Proteome of the human SIG-M5 acute monocytic leukemia cell line (rows 1–486 of 5832)

SIG-M5 is a human acute myeloid leukemia cell line of monocytic type. Its whole-cell proteome was measured by label-free mass spectrometry as one of a panel of leukemia lines, collected for a study of KMT2A-rearranged leukemia and the immunoproteasome.

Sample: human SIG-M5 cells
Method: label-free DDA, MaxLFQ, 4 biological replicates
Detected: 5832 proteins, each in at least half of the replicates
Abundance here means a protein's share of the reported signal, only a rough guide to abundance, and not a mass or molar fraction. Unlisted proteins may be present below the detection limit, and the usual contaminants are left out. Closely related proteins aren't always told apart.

gene	accession	protein_name	share (ppm)
ACTG1	P63261	Actin, cytoplasmic 2	13000
HSP90AB1	P08238	Heat shock protein HSP 90-beta	10000
EEF1A1/EEF1A1P5	P68104	Elongation factor 1-alpha 1	9500
GAPDH	P04406	Glyceraldehyde-3-phosphate dehydrogenase	9400
MPO	P05164	Myeloperoxidase	9300
H2BC4/H2BC12/H2BC12L/…	P62807	Histone H2B type 1-C/E/F/G/I	8600
ENO1	P06733	Alpha-enolase	8500
HSPD1	P10809	60 kDa heat shock protein, mitochondrial	8300
HSPA8	P11142	Heat shock cognate 71 kDa protein	8000
LCP1	P13796	Plastin-2	7300
EEF2	P13639	Elongation factor 2	6800
NCL	P19338	Nucleolin	6600
TUBB	P07437	Tubulin beta chain	6200
P4HB	P07237	Protein disulfide-isomerase	6000
ALDOA	P04075	Fructose-bisphosphate aldolase A	5800
TUBA1B	P68363	Tubulin alpha-1B chain	5800
PGK1	P00558	Phosphoglycerate kinase 1	5700
PKM	P14618	Pyruvate kinase PKM	5300
H2AC18/H2AC20	Q6FI13	Histone H2A type 2-A	5100
CALR	P27797	Calreticulin	5000
HNRNPA2B1	P22626	Heterogeneous nuclear ribonucleoproteins A2/B1	5000
NPM1	P06748	Nucleophosmin	4700
PRKDC	P78527	DNA-dependent protein kinase catalytic subunit	4500
H1-2	P16403	Histone H1.2	4400
HSP90B1	P14625	Endoplasmin	4100
HSPA9	P38646	Stress-70 protein, mitochondrial	4100
MSN	P26038	Moesin	4000
FASN	P49327	Fatty acid synthase	4000
VIM	P08670	Vimentin	3900
TPI1	P60174	Triosephosphate isomerase	3800
LDHA	P00338	L-lactate dehydrogenase A chain	3800
MYH9	P35579	Myosin-9	3800
CFL1	P23528	Cofilin-1	3800
HNRNPK	P61978	Heterogeneous nuclear ribonucleoprotein K	3700
LDHB	P07195	L-lactate dehydrogenase B chain	3600
PPIA	P62937	Peptidyl-prolyl cis-trans isomerase A	3600
LYZ	P61626	Lysozyme C	3600
TKT	P29401	Transketolase	3600
HSPA5	P11021	Endoplasmic reticulum chaperone BiP	3400
ATP5F1B	P06576	ATP synthase F(1) complex subunit beta, mitochondrial	3400
HSP90AA1	P07900	Heat shock protein HSP 90-alpha	3300
HNRNPU	Q00839	Heterogeneous nuclear ribonucleoprotein U	3300
CORO1A	P31146	Coronin-1A	3300
ATP5F1A	P25705	ATP synthase F(1) complex subunit alpha, mitochondrial	3300
LMNB1	P20700	Lamin-B1	3200
LRPPRC	P42704	Leucine-rich PPR motif-containing protein, mitochondrial	3000
H4C1	P62805	Histone H4	3000
ARHGDIB	P52566	Rho GDP-dissociation inhibitor 2	2800
CLTC	Q00610	Clathrin heavy chain 1	2800
CANX	P27824	Calnexin	2800
TMSB4X	P62328	Thymosin beta-4	2700
HNRNPM	P52272	Heterogeneous nuclear ribonucleoprotein M	2700
FLNA	P21333	Filamin-A	2600
PDIA3	P30101	Protein disulfide-isomerase A3	2500
PFN1	P07737	Profilin-1	2500
HNRNPA1	P09651	Heterogeneous nuclear ribonucleoprotein A1	2500
CCT8	P50990	T-complex protein 1 subunit theta	2500
TPM3	P06753	Tropomyosin alpha-3 chain	2500
STIP1	P31948	Stress-induced-phosphoprotein 1	2400
CCT2	P78371	T-complex protein 1 subunit beta	2400
YWHAE	P62258	14-3-3 protein epsilon	2100
RPL4	P36578	Large ribosomal subunit protein uL4	2100
GPI	P06744	Glucose-6-phosphate isomerase	2100
CCT4	P50991	T-complex protein 1 subunit delta	2100
HNRNPC	P07910	Heterogeneous nuclear ribonucleoproteins C1/C2	2100
HSPH1	Q92598	Heat shock protein 105 kDa	2000
RPL3	P39023	Large ribosomal subunit protein uL3	2000
MDH2	P40926	Malate dehydrogenase, mitochondrial	2000
NME2	P22392	Nucleoside diphosphate kinase B	2000
H1-5	P16401	Histone H1.5	2000
DDX5	P17844	Probable ATP-dependent RNA helicase DDX5	2000
XRCC6	P12956	X-ray repair cross-complementing protein 6	2000
CCT5	P48643	T-complex protein 1 subunit epsilon	2000
DHX9	Q08211	ATP-dependent RNA helicase A	1900
PARP1	P09874	Poly [ADP-ribose] polymerase 1	1900
TLN1	Q9Y490	Talin-1	1900
RPL6	Q02878	Large ribosomal subunit protein eL6	1900
XRCC5	P13010	X-ray repair cross-complementing protein 5	1900
SERBP1	Q8NC51	SERPINE1 mRNA-binding protein 1	1900
H3C15	Q71DI3	Histone H3.2	1900
RAN	P62826	GTP-binding nuclear protein Ran	1900
RPS4X	P62701	Small ribosomal subunit protein eS4, X isoform	1900
CCT3	P49368	T-complex protein 1 subunit gamma	1800
EIF4A1	P60842	Eukaryotic initiation factor 4A-I	1800
CCT7	Q99832	T-complex protein 1 subunit eta	1800
VCP	P55072	Transitional endoplasmic reticulum ATPase	1800
RPS27A	P62979	Ubiquitin-ribosomal protein eS31 fusion protein	1800
UBA1	P22314	Ubiquitin-like modifier-activating enzyme 1	1800
TCP1	P17987	T-complex protein 1 subunit alpha	1800
YWHAZ	P63104	14-3-3 protein zeta/delta	1700
PCBP1	Q15365	Poly(rC)-binding protein 1	1700
ACTN4	O43707	Alpha-actinin-4	1700
HSPA4	P34932	Heat shock 70 kDa protein 4	1700
HNRNPH1	P31943	Heterogeneous nuclear ribonucleoprotein H	1700
CSE1L	P55060	Exportin-2	1700
RPS3	P23396	Small ribosomal subunit protein uS3	1700
PRDX1	Q06830	Peroxiredoxin-1	1700
RPS3A	P61247	Small ribosomal subunit protein eS1	1700
KPNB1	Q14974	Importin subunit beta-1	1700
PLEC	Q15149	Plectin	1600
SLC25A6	P12236	ADP/ATP translocase 3	1600
PGAM1	P18669	Phosphoglycerate mutase 1	1600
CCT6A	P40227	T-complex protein 1 subunit zeta	1600
RNH1	P13489	Ribonuclease inhibitor	1600
RPLP0/RPLP0P6	P05388	Large ribosomal subunit protein uL10	1600
EPRS1	P07814	Bifunctional glutamate/proline--tRNA ligase	1600
ACLY	P53396	ATP-citrate synthase	1600
PRDX6	P30041	Peroxiredoxin-6	1600
PHB1	P35232	Prohibitin 1	1500
HNRNPL	P14866	Heterogeneous nuclear ribonucleoprotein L	1500
TALDO1	P37837	Transaldolase	1500
HNRNPA3	P51991	Heterogeneous nuclear ribonucleoprotein A3	1500
ATIC	P31939	Bifunctional purine biosynthesis protein ATIC	1500
MCM6	Q14566	DNA replication licensing factor MCM6	1500
EEF1G	P26641	Elongation factor 1-gamma	1500
PTMA	P06454	Prothymosin alpha	1500
HSPA1A	V9GZ37	Heat shock 70 kDa protein 1A	1500
PA2G4	Q9UQ80	Proliferation-associated protein 2G4	1500
TAGLN2	P37802	Transgelin-2	1500
TUFM	P49411	Elongation factor Tu, mitochondrial	1500
EIF5A/EIF5AL1	P63241	Eukaryotic translation initiation factor 5A-1	1500
PCNA	P12004	Proliferating cell nuclear antigen	1400
PABPC1	P11940	Polyadenylate-binding protein 1	1400
RPS19	P39019	Small ribosomal subunit protein eS19	1400
FABP5	Q01469	Fatty acid-binding protein 5	1400
EIF3A	Q14152	Eukaryotic translation initiation factor 3 subunit A	1400
RPS2	P15880	Small ribosomal subunit protein uS5	1400
DYNC1H1	Q14204	Cytoplasmic dynein 1 heavy chain 1	1400
SFPQ	P23246	Splicing factor, proline- and glutamine-rich	1400
PTBP1	P26599	Polypyrimidine tract-binding protein 1	1400
RPN1	P04843	Dolichyl-diphosphooligosaccharide--protein glycosyltransferase subunit 1	1400
LMNA	P02545	Prelamin-A/C	1400
RACK1	P63244	Small ribosomal subunit protein RACK1	1400
RPL7	P18124	Large ribosomal subunit protein uL30	1400
RPL5	P46777	Large ribosomal subunit protein uL18	1300
RPL7A	P62424	Large ribosomal subunit protein eL8	1300
RPL15	P61313	Large ribosomal subunit protein eL15	1300
CAP1	Q01518	Adenylyl cyclase-associated protein 1	1300
IMPDH2	P12268	Inosine-5'-monophosphate dehydrogenase 2	1300
PRDX2	P32119	Peroxiredoxin-2	1300
EEF1D	P29692	Elongation factor 1-delta	1300
RPS5	P46782	Small ribosomal subunit protein uS7	1300
TRIM28	Q13263	Transcription intermediary factor 1-beta	1300
MATR3	A8MXP9	Matrin-3	1300
RPL8	P62917	Large ribosomal subunit protein uL2	1300
RPLP2	P05387	Large ribosomal subunit protein P2	1300
KHSRP	Q92945	Far upstream element-binding protein 2	1300
MDH1	P40925	Malate dehydrogenase, cytoplasmic	1300
PDIA4	P13667	Protein disulfide-isomerase A4	1300
CALM1	E7EMB3	Calmodulin	1200
FH	P07954	Fumarate hydratase, mitochondrial	1200
RPL11	P62913	Large ribosomal subunit protein uL5	1200
SHMT2	P34897	Serine hydroxymethyltransferase, mitochondrial	1200
MCM4	P33991	DNA replication licensing factor MCM4	1200
MTHFD1	P11586	C-1-tetrahydrofolate synthase, cytoplasmic	1200
FKBP4	Q02790	Peptidyl-prolyl cis-trans isomerase FKBP4	1200
ACTR3	P61158	Actin-related protein 3	1200
MCM3	P25205	DNA replication licensing factor MCM3	1200
SND1	Q7KZF4	Staphylococcal nuclease domain-containing protein 1	1200
RPL12	P30050	Large ribosomal subunit protein uL11	1200
PARK7	Q99497	Parkinson disease protein 7	1200
ILF3	Q12906	Interleukin enhancer-binding factor 3	1200
RBBP4	Q09028	Histone-binding protein RBBP4	1200
MOB4	Q9Y3A3	MOB-like protein phocein	1200
IPO5	O00410	Importin-5	1200
SNRNP200	O75643	U5 small nuclear ribonucleoprotein 200 kDa helicase	1200
STMN1	P16949	Stathmin	1200
PRPF8	Q6P2Q9	Pre-mRNA-processing-splicing factor 8	1100
PNP	P00491	Purine nucleoside phosphorylase	1100
HNRNPD	Q14103	Heterogeneous nuclear ribonucleoprotein D0	1100
DDX21	Q9NR30	Nucleolar RNA helicase 2	1100
HSPE1	P61604	10 kDa heat shock protein, mitochondrial	1100
HMGB1/HMGB1P1	P09429	High mobility group protein B1	1100
GART	P22102	Trifunctional purine biosynthetic protein adenosine-3	1100
PDIA6	Q15084	Protein disulfide-isomerase A6	1100
GDI2	P50395	Rab GDP dissociation inhibitor beta	1100
SSB	P05455	Lupus La protein	1100
GANAB	Q14697	Neutral alpha-glucosidase AB	1100
RPSA	P08865	Small ribosomal subunit protein uS2	1100
RPL18	Q07020	Large ribosomal subunit protein eL18	1100
RPL17	P18621	Large ribosomal subunit protein uL22	1100
AHCY	P23526	Adenosylhomocysteinase	1100
MNDA	P41218	Myeloid cell nuclear differentiation antigen	1100
GSTP1	P09211	Glutathione S-transferase P	1100
CAPG	P40121	Macrophage-capping protein	1100
AARS1	P49588	Alanine--tRNA ligase, cytoplasmic	1100
AHNAK	Q09666	Neuroblast differentiation-associated protein AHNAK	1000
CAT	P04040	Catalase	1000
TXN	P10599	Thioredoxin	1000
PPP2R1A	P30153	Serine/threonine-protein phosphatase 2A 65 kDa regulatory subunit A alpha isoform	1000
RPS13	P62277	Small ribosomal subunit protein uS15	1000
HNRNPR	O43390	Heterogeneous nuclear ribonucleoprotein R	1000
MCM7	P33993	DNA replication licensing factor MCM7	1000
HADHA	P40939	Trifunctional enzyme subunit alpha, mitochondrial	1000
TUBB4B	P68371	Tubulin beta-4B chain	1000
AK2	P54819	Adenylate kinase 2, mitochondrial	990
ETFA	P13804	Electron transfer flavoprotein subunit alpha, mitochondrial	990
RPL13	P26373	Large ribosomal subunit protein eL13	980
IQGAP1	P46940	Ras GTPase-activating-like protein IQGAP1	980
NASP	P49321	Nuclear autoantigenic sperm protein	970
RPS9	P46781	Small ribosomal subunit protein uS4	970
EIF4G1	Q04637	Eukaryotic translation initiation factor 4 gamma 1	970
VDAC1	P21796	Non-selective voltage-gated ion channel VDAC1	960
RBMX	P38159	RNA-binding motif protein, X chromosome	960
RPL10A	P62906	Large ribosomal subunit protein uL1	950
TPR	P12270	Nucleoprotein TPR	950
SOD1	P00441	Superoxide dismutase [Cu-Zn]	950
SF3B1	O75533	Splicing factor 3B subunit 1	950
MCM2	P49736	DNA replication licensing factor MCM2	940
ITGB2	P05107	Integrin beta-2	940
IMMT	Q16891	MICOS complex subunit MIC60	940
RPS7	P62081	Small ribosomal subunit protein eS7	940
CLIC1	O00299	Chloride intracellular channel protein 1	920
PHB2	Q99623	Prohibitin-2	920
DDX39B	Q13838	Spliceosome RNA helicase DDX39B	920
ATP1A1	P05023	Sodium/potassium-transporting ATPase subunit alpha-1	920
YWHAG	P61981	14-3-3 protein gamma	920
PPIB	P23284	Peptidyl-prolyl cis-trans isomerase B	910
NONO	Q15233	Non-POU domain-containing octamer-binding protein	910
RPS11	P62280	Small ribosomal subunit protein uS17	910
RPS18	P62269	Small ribosomal subunit protein uS13	900
CES1	P23141	Liver carboxylesterase 1	900
GCN1	Q92616	Stalled ribosome sensor GCN1	900
CACYBP	Q9HB71	Calcyclin-binding protein	900
CAD	P27708	Multifunctional protein CAD	890
HNRNPA0	Q13151	Heterogeneous nuclear ribonucleoprotein A0	890
PGD	P52209	6-phosphogluconate dehydrogenase, decarboxylating	890
RPL26	P61254	Large ribosomal subunit protein uL24	890
RPS6	P62753	Small ribosomal subunit protein eS6	880
TMPO	P42166	Lamina-associated polypeptide 2, isoform alpha	880
MACROH2A1	O75367	Core histone macro-H2A.1	870
PYGL	P06737	Glycogen phosphorylase, liver form	870
SYNCRIP	O60506	Heterogeneous nuclear ribonucleoprotein Q	860
RPS12	P25398	Small ribosomal subunit protein eS12	860
PSMD2	Q13200	26S proteasome non-ATPase regulatory subunit 2	850
PEBP1	P30086	Phosphatidylethanolamine-binding protein 1	850
ACTN1	P12814	Alpha-actinin-1	840
PDCD6IP	Q8WUM4	Programmed cell death 6-interacting protein	840
EEF1B2	P24534	Elongation factor 1-beta	830
VARS1	P26640	Valine--tRNA ligase	830
RUVBL1	Q9Y265	RuvB-like 1	830
WDR1	O75083	WD repeat-containing protein 1	830
RPS10-NUDT3	S4R435	Small ribosomal subunit protein eS10	820
APEX1	P27695	DNA repair nuclease/redox regulator APEX1	820
S100A11	P31949	Protein S100-A11	820
HMGB2	P26583	High mobility group protein B2	820
YBX1	P67809	Y-box-binding protein 1	810
YWHAB	P31946	14-3-3 protein beta/alpha	800
SET	Q01105	Protein SET	800
PTPN6	P29350	Tyrosine-protein phosphatase non-receptor type 6	800
RPL24	P83731	Large ribosomal subunit protein eL24	800
CS	O75390	Citrate synthase, mitochondrial	800
HCLS1	P14317	Hematopoietic lineage cell-specific protein	790
MCM5	P33992	DNA replication licensing factor MCM5	780
ZYX	Q15942	Zyxin	780
RPL27A	P46776	Large ribosomal subunit protein uL15	770
RPLP1	P05386	Large ribosomal subunit protein P1	770
PAICS	P22234	Bifunctional phosphoribosylaminoimidazole carboxylase/phosphoribosylaminoimidazole succinocarboxamide synthetase	770
RPS8	P62241	Small ribosomal subunit protein eS8	770
GMPS	P49915	GMP synthase [glutamine-hydrolyzing]	760
YARS1	P54577	Tyrosine--tRNA ligase, cytoplasmic	760
HNRNPAB	Q99729	Heterogeneous nuclear ribonucleoprotein A/B	760
TRAP1	Q12931	Heat shock protein 75 kDa, mitochondrial	760
DARS1	P14868	Aspartate--tRNA ligase, cytoplasmic	760
RPL10	P27635	Large ribosomal subunit protein uL16	760
XPO1	O14980	Exportin-1	750
NUDC	Q9Y266	Nuclear migration protein nudC	750
RHOA	P61586	Transforming protein RhoA	750
RPL19	P84098	Large ribosomal subunit protein eL19	750
ARPC2	O15144	Actin-related protein 2/3 complex subunit 2	740
ACO2	Q99798	Aconitate hydratase, mitochondrial	740
HYOU1	Q9Y4L1	Hypoxia up-regulated protein 1	730
HNRNPF	P52597	Heterogeneous nuclear ribonucleoprotein F	730
PPA1	Q15181	Inorganic pyrophosphatase	730
RPS16	P62249	Small ribosomal subunit protein uS9	730
PAK2	Q13177	Serine/threonine-protein kinase PAK 2	730
RPL23	P62829	Large ribosomal subunit protein uL14	720
TOP1	P11387	DNA topoisomerase 1	720
CAND1	Q86VP6	Cullin-associated NEDD8-dissociated protein 1	720
LARS1	Q9P2J5	Leucine--tRNA ligase, cytoplasmic	720
TYMP	P19971	Thymidine phosphorylase	720
LRRC59	Q96AG4	Leucine-rich repeat-containing protein 59	720
SRSF1	Q07955	Serine/arginine-rich splicing factor 1	710
FLNB	O75369	Filamin-B	710
TPT1	P13693	Translationally-controlled tumor protein	710
ANP32A	P39687	Acidic leucine-rich nuclear phosphoprotein 32 family member A	710
EIF3C/EIF3CL	Q99613	Eukaryotic translation initiation factor 3 subunit C	710
EFTUD2	Q15029	116 kDa U5 small nuclear ribonucleoprotein component	710
PCBP2	Q15366	Poly(rC)-binding protein 2	700
ERP29	P30040	Endoplasmic reticulum resident protein 29	700
ARHGDIA	P52565	Rho GDP-dissociation inhibitor 1	700
CAPZB	P47756	F-actin-capping protein subunit beta	700
DDX3X	O00571	ATP-dependent RNA helicase DDX3X	700
PHGDH	O43175	D-3-phosphoglycerate dehydrogenase	700
HDGF	P51858	Hepatoma-derived growth factor	700
ACTC1/ACTA1	P68032	Actin, alpha cardiac muscle 1	700
TOP2B	Q02880	DNA topoisomerase 2-beta	700
PFAS	O15067	Phosphoribosylformylglycinamidine synthase	700
EIF5B	O60841	Eukaryotic translation initiation factor 5B	690
RUVBL2	Q9Y230	RuvB-like 2	690
RARS1	P54136	Arginine--tRNA ligase, cytoplasmic	690
TOP2A	P11388	DNA topoisomerase 2-alpha	690
COPA	P53621	Coatomer subunit alpha	690
RCC2	Q9P258	Protein RCC2	680
TPP2	P29144	Tripeptidyl-peptidase 2	680
RPL34	P49207	Large ribosomal subunit protein eL34	680
PTGES3	Q15185	Prostaglandin E synthase 3	680
DDX1	Q92499	ATP-dependent RNA helicase DDX1	670
C1QBP	Q07021	Complement component 1 Q subcomponent-binding protein, mitochondrial	670
QARS1	P47897	Glutamine--tRNA ligase	660
UQCRC2	P22695	Cytochrome b-c1 complex subunit 2, mitochondrial	660
RANBP2	P49792	E3 SUMO-protein ligase RanBP2	650
ARPC1B	O15143	Actin-related protein 2/3 complex subunit 1B	650
HSPB1	P04792	Heat shock protein beta-1	650
IGF2BP1	Q9NZI8	Insulin-like growth factor 2 mRNA-binding protein 1	650
OLA1	Q9NTK5	Obg-like ATPase 1	640
COX4I1	P13073	Cytochrome c oxidase subunit 4 isoform 1, mitochondrial	640
RPS21	P63220	Small ribosomal subunit protein eS21	640
RPL18A	Q02543	Large ribosomal subunit protein eL20	640
IARS1	P41252	Isoleucine--tRNA ligase, cytoplasmic	630
FBL	P22087	rRNA 2'-O-methyltransferase fibrillarin	630
EIF3B	P55884	Eukaryotic translation initiation factor 3 subunit B	630
RPS17	P08708	Small ribosomal subunit protein eS17	630
RNPEP	Q9H4A4	Aminopeptidase B	620
PSMA1	P25786	Proteasome subunit alpha type-1	620
MKI67	P46013	Proliferation marker protein Ki-67	620
EIF2S3/EIF2S3B	P41091	Eukaryotic translation initiation factor 2 subunit 3	620
SF3B3	Q15393	Splicing factor 3B subunit 3	620
ANXA2/ANXA2P2	P07355	Annexin A2	620
SUPT16H	Q9Y5B9	FACT complex subunit SPT16	610
RPL23A	P62750	Large ribosomal subunit protein uL23	610
MAP4	E7EVA0	Microtubule-associated protein	610
RPS20	P60866	Small ribosomal subunit protein uS10	610
ACTR2	P61160	Actin-related protein 2	610
RPS25	P62851	Small ribosomal subunit protein eS25	610
UBE2N	P61088	Ubiquitin-conjugating enzyme E2 N	610
NOP56	O00567	Nucleolar protein 56	600
SDHA	P31040	Succinate dehydrogenase [ubiquinone] flavoprotein subunit, mitochondrial	600
HUWE1	Q7Z6Z7	E3 ubiquitin-protein ligase HUWE1	600
DUT	P33316	Deoxyuridine 5'-triphosphate nucleotidohydrolase, mitochondrial	600
FUS	P35637	RNA-binding protein FUS	600
FUBP1	Q96AE4	Far upstream element-binding protein 1	600
PSME1	Q06323	Proteasome activator complex subunit 1	600
SLC25A3	Q00325	Solute carrier family 25 member 3	590
CDC42	P60953	Cell division control protein 42 homolog	590
MTDH	Q86UE4	Protein LYRIC	590
TARS1	P26639	Threonine--tRNA ligase 1, cytoplasmic	590
RPS15A	P62244	Small ribosomal subunit protein uS8	590
NAP1L1	P55209	Nucleosome assembly protein 1-like 1	580
EIF4B	P23588	Eukaryotic translation initiation factor 4B	580
GARS1	P41250	Glycine--tRNA ligase	580
RBBP7	Q16576	Histone-binding protein RBBP7	580
MYL6	P60660	Myosin light polypeptide 6	580
HSD17B4	P51659	Peroxisomal multifunctional enzyme type 2	580
SF3B2	Q13435	Splicing factor 3B subunit 2	570
SRSF7	Q16629	Serine/arginine-rich splicing factor 7	570
MYBBP1A	Q9BQG0	Myb-binding protein 1A	570
UQCRC1	P31930	Cytochrome b-c1 complex subunit 1, mitochondrial	570
ST13/ST13P5	P50502	Hsc70-interacting protein	570
CHD4	Q14839	Chromodomain-helicase-DNA-binding protein 4	570
NNT	Q13423	NAD(P) transhydrogenase, mitochondrial	570
PRDX3	P30048	Thioredoxin-dependent peroxide reductase, mitochondrial	570
MAT2A	P31153	S-adenosylmethionine synthase isoform type-2	560
EZR	P15311	Ezrin	560
PFKL	P17858	ATP-dependent 6-phosphofructokinase, liver type	560
CCAR2	Q8N163	Cell cycle and apoptosis regulator protein 2	560
VDAC2	P45880	Non-selective voltage-gated ion channel VDAC2	560
RPN2	P04844	Dolichyl-diphosphooligosaccharide--protein glycosyltransferase subunit 2	560
PSMD11	O00231	26S proteasome non-ATPase regulatory subunit 11	560
HSD17B10	Q99714	3-hydroxyacyl-CoA dehydrogenase type-2	560
DDB1	Q16531	DNA damage-binding protein 1	550
BCAP31	P51572	B-cell receptor-associated protein 31	550
VDAC3	Q9Y277	Non-selective voltage-gated ion channel VDAC3	550
RPS14	P62263	Small ribosomal subunit protein uS11	550
RAB7A	P51149	Ras-related protein Rab-7a	550
PRKCSH	P14314	Glucosidase 2 subunit beta	550
SRSF3	P84103	Serine/arginine-rich splicing factor 3	550
NOP58	Q9Y2X3	Nucleolar protein 58	540
RPL13A	P40429	Large ribosomal subunit protein uL13	540
THRAP3	Q9Y2W1	Thyroid hormone receptor-associated protein 3	540
PSMA5	P28066	Proteasome subunit alpha type-5	540
ATP5PD	O75947	ATP synthase peripheral stalk subunit d, mitochondrial	540
VAMP8	Q9BV40	Vesicle-associated membrane protein 8	540
CNBP	P62633	CCHC-type zinc finger nucleic acid binding protein	530
TCOF1	Q13428	Treacle protein	530
STRAP	Q9Y3F4	Serine-threonine kinase receptor-associated protein	530
NOLC1	Q14978	Nucleolar and coiled-body phosphoprotein 1	530
DHX15	O43143	ATP-dependent RNA helicase DHX15	520
RPL32	P62910	Large ribosomal subunit protein eL32	520
EIF2S1	P05198	Eukaryotic translation initiation factor 2 subunit 1	520
PSMA7	O14818	Proteasome subunit alpha type-7	520
CYRIB	Q9NUQ9	CYFIP-related Rac1 interactor B	520
HNRNPDL	O14979	Heterogeneous nuclear ribonucleoprotein D-like	520
MIF	P14174	Macrophage migration inhibitory factor	520
DDX17	Q92841	Probable ATP-dependent RNA helicase DDX17	520
RPL9	P32969	Large ribosomal subunit protein uL6	510
SRRT	Q9BXP5	Serrate RNA effector molecule homolog	510
HLA-A	P04439	HLA class I histocompatibility antigen, A alpha chain	510
KHDRBS1	Q07666	KH domain-containing, RNA-binding, signal transduction-associated protein 1	510
PPP1CA	P62136	Serine/threonine-protein phosphatase PP1-alpha catalytic subunit	510
GNAI2	P04899	Guanine nucleotide-binding protein G(i) subunit alpha-2	510
LBR	Q14739	Delta(14)-sterol reductase LBR	510
RPS27	P42677	Small ribosomal subunit protein eS27	510
FMC1/LUC7L2	Q96HJ9	Protein FMC1 homolog	510
SRSF6	Q13247	Serine/arginine-rich splicing factor 6	500
RSL1D1	O76021	Ribosomal L1 domain-containing protein 1	500
KARS1	Q15046	Lysine--tRNA ligase	500
ARPC5	O15511	Actin-related protein 2/3 complex subunit 5	500
RETN	Q9HD89	Resistin	500
HDLBP	Q00341	Vigilin	500
RPL21	P46778	Large ribosomal subunit protein eL21	500
LTA4H	P09960	Leukotriene A-4 hydrolase	500
LONP1	P36776	Lon protease homolog, mitochondrial	500
ATP2A2	P16615	Sarcoplasmic/endoplasmic reticulum calcium ATPase 2	500
ACADVL	P49748	Very long-chain specific acyl-CoA dehydrogenase, mitochondrial	500
ACAT1	P24752	Acetyl-CoA acetyltransferase, mitochondrial	490
RPL31	P62899	Large ribosomal subunit protein eL31	490
ALDH18A1	P54886	Delta-1-pyrroline-5-carboxylate synthase	490
G3BP1	Q13283	Ras GTPase-activating protein-binding protein 1	480
RPS15	P62841	Small ribosomal subunit protein uS19	480
RPL27	P61353	Large ribosomal subunit protein eL27	480
ATP5PB	P24539	ATP synthase peripheral stalk subunit b, mitochondrial	480
EIF3L	Q9Y262	Eukaryotic translation initiation factor 3 subunit L	480
YWHAQ	P27348	14-3-3 protein theta	480
SF3A1	Q15459	Splicing factor 3A subunit 1	480
ARF1	P84077	ADP-ribosylation factor 1	480
BTF3	P20290	Transcription factor BTF3	470
RPL28	P46779	Large ribosomal subunit protein eL28	470
SNRPD2	P62316	Small nuclear ribonucleoprotein Sm D2	470
HMGA1	P17096	High mobility group protein HMG-I/HMG-Y	470
CAPZA1	P52907	F-actin-capping protein subunit alpha-1	470
FARSB	Q9NSD9	Phenylalanine--tRNA ligase beta subunit	470
UCHL1	P09936	Ubiquitin carboxyl-terminal hydrolase isozyme L1	470
PRTN3	P24158	Myeloblastin	470
ARPC4	P59998	Actin-related protein 2/3 complex subunit 4	470
TUBB6	Q9BUF5	Tubulin beta-6 chain	470
VCL	P18206	Vinculin	470
EIF2S2	P20042	Eukaryotic translation initiation factor 2 subunit 2	470
RANBP1	P43487	Ran-specific GTPase-activating protein	470
CSDE1	O75534	Cold shock domain-containing protein E1	460
DNM1L	O00429	Dynamin-1-like protein	460
DDX18	Q9NVP1	ATP-dependent RNA helicase DDX18	460
NUMA1	Q14980	Nuclear mitotic apparatus protein 1	460
PSMA6	P60900	Proteasome subunit alpha type-6	460
ANXA6	E5RK69	Annexin	460
H1-4	P10412	Histone H1.4	460
KPNA2	P52292	Importin subunit alpha-1	460
ADAR	P55265	Double-stranded RNA-specific adenosine deaminase	460
RANGAP1	P46060	Ran GTPase-activating protein 1	460
GSPT1	P15170	Eukaryotic peptide chain release factor GTP-binding subunit ERF3A	450
ILF2	Q12905	Interleukin enhancer-binding factor 2	450
COPG1	Q9Y678	Coatomer subunit gamma-1	450
ARHGEF2	Q92974	Rho guanine nucleotide exchange factor 2	450
PSAT1	Q9Y617	Phosphoserine aminotransferase	450
AHSA1	O95433	Activator of 90 kDa heat shock protein ATPase homolog 1	450
HADHB	P55084	Trifunctional enzyme subunit beta, mitochondrial	450
DDOST	P39656	Dolichyl-diphosphooligosaccharide--protein glycosyltransferase 48 kDa subunit	450
IDH1	O75874	Isocitrate dehydrogenase [NADP] cytoplasmic	450
PSMC1	P62191	26S proteasome regulatory subunit 4	450
DLD	P09622	Dihydrolipoyl dehydrogenase, mitochondrial	450
RPS26/RPS26P11	P62854	Small ribosomal subunit protein eS26	440
PSMD3	O43242	26S proteasome non-ATPase regulatory subunit 3	440
RPL29	P47914	Large ribosomal subunit protein eL29	440
PRPF19	Q9UMS4	Pre-mRNA-processing factor 19	440
DIAPH1	O60610	Protein diaphanous homolog 1	440
RTCB	Q9Y3I0	RNA-splicing ligase RtcB homolog	440
DNAJA1	P31689	DnaJ homolog subfamily A member 1	440
EIF4A3	P38919	Eukaryotic initiation factor 4A-III	430
RAP1B/RAP1BL	P61224	Ras-related protein Rap-1b	430
ALYREF	Q86V81	THO complex subunit 4	430
PSMD13	Q9UNM6	26S proteasome non-ATPase regulatory subunit 13	430
IRF2BP2	Q7Z5L9	Interferon regulatory factor 2-binding protein 2	430
DPYSL2	Q16555	Dihydropyrimidinase-related protein 2	430
SRSF2	Q01130	Serine/arginine-rich splicing factor 2	430
U2AF2	P26368	Splicing factor U2AF 65 kDa subunit	430
CBX3	Q13185	Chromobox protein homolog 3	430
NARS1	O43776	Asparagine--tRNA ligase, cytoplasmic	430
PPM1G	O15355	Protein phosphatase 1G	430
DNMT1	P26358	DNA (cytosine-5)-methyltransferase 1	430
RPS23	P62266	Small ribosomal subunit protein uS12	430
VPS35	Q96QK1	Vacuolar protein sorting-associated protein 35	430
NOP2	P46087	28S rRNA (cytosine(4447)-C(5))-methyltransferase	420
RPL30	P62888	Large ribosomal subunit protein eL30	420
SNRNP70	P08621	U1 small nuclear ribonucleoprotein 70 kDa	420
MAN2B1	O00754	Lysosomal alpha-mannosidase	420
PSMA3	P25788	Proteasome subunit alpha type-3	420

Myeloperoxidase and lysozyme C are both among the abundant proteins. Both are granule enzymes of myeloid and monocytic cells.